Os08g0187800 – Glucose-6-phosphate/phosphate translocator in Oryza sativa

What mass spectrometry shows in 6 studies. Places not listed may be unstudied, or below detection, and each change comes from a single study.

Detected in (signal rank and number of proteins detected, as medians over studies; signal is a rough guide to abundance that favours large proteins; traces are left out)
- seed; rank 61 of 6000 (1 study)
- cultured cells; rank 1000 of 1900 (1 study)
- leaf; rank 2200 of 7800 (3 studies, 650 to 3400)
- seedling; rank 2600 of 4200 (1 study)

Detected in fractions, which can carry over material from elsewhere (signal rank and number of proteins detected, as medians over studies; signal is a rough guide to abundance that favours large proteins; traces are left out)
- mature grain, starch granules; rank 100 of 1200 (1 study)

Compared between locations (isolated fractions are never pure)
- Oryza sativa; seed vs leaf: 14-fold higher (n=3)